STOML2 – Stomatin like 2, Gallus gallus

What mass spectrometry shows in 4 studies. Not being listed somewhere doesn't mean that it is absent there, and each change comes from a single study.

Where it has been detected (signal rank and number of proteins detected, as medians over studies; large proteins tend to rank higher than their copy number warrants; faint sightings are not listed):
• DT40 cells  no. 750 of 4100 (1 study)
• brain  no. 1200 of 6300 (1 study)
• liver  no. 1600 of 5300 (1 study)
• embryonic fibroblasts  no. 1200 of 2300 (1 study)